**PR domain zinc finger protein 1 (Prdm1), Mus musculus**

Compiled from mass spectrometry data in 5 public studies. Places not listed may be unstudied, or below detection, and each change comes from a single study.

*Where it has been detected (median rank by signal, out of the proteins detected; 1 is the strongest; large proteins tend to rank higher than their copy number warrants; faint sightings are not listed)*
pluripotent stem cells [#4700 of 7000 (1 study)]

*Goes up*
cytotoxic CD8+ T cells (CTL) generated in culture from P14 TCR-transgenic mouse lymphocytes; TCR restimulation (4 h) vs unstimulated: quantified only in TCR 4 h (n=3)
MutuDC dendritic cell line from mouse; CpG vs mock: quantified only in CpG (n=3)

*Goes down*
B cells purified from lymph nodes of adult C57BL/6 mice; anti-CD40 + IL-4 (40 h) vs naive: 4.3× (n=3)
B cells purified from lymph nodes of adult C57BL/6 mice; anti-IgM + anti-CD40 + IL-4 (40 h) vs naive: 2.3× (n=3)
B cells purified from lymph nodes of adult C57BL/6 mice; anti-IgM + IL-4 (40 h) vs naive: 3.8× (n=3)
membrane fraction of bone marrow cells from INR leukemic mice co-cultured with bone marrow endothelial cells; Compound 27 Elovl1 inhibitor (7 days) vs vehicle: 1.8× (n=3)